Sus scrofa TSC22D4 TSC22 domain family member 4 [ENSSSCP00000008183]

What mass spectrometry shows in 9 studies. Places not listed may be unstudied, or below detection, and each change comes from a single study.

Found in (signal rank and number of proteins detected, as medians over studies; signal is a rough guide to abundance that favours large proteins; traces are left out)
* sperm	no. 130 of 1800 (1 study)
* sperm	no. 130 of 1700 (1 study)
* longissimus dorsi muscle	no. 2300 of 5100 (1 study)
* pancreas	no. 2800 of 6500 (2 studies, 2200 to 3300)
* liver	no. 3000 of 5600 (1 study)
* right ventricle	no. 2900 of 5000 (1 study)
* left ventricle	no. 2900 of 5000 (1 study)
* left atrium	no. 3300 of 5200 (1 study)
* right atrium	no. 3500 of 5200 (1 study)
* caudate nucleus	no. 3500 of 5100 (1 study)
* pancreatic ductal organoids	no. 4700 of 8300 (1 study)

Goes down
* longissimus dorsi muscle of large-body Lijiang pigs; 6 months vs 0 months old, large-body Lijiang pigs: 1.6× (n=3)
* longissimus dorsi muscle of small-body Lijiang pigs; 6 months vs 0 months old, small-body Lijiang pigs: 1.9× (n=3)